## GDT1 family protein (CELE_Y54F10AL.1) in Caenorhabditis elegans [H2KZK9]

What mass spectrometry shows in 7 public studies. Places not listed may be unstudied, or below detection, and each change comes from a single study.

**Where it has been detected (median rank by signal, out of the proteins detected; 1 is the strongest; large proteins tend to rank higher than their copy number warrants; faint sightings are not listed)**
* intestine — #1200 of 1800 (1 study)
* whole animal — #2200 of 5500 (2 studies, 2000 to 2400)
* whole organism — #2300 of 5300 (1 study)
* young adult — #2900 of 5400 (1 study)
* whole body — #3400 of 5000 (2 studies, 3100 to 3600)

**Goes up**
* day 5 vs day 1 of adulthood, wild type [whole adult C. elegans worms]: 1.5× (n=4)

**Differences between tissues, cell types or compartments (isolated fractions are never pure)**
* gonad vs intestine [Caenorhabditis elegans]: 3× lower (n=3)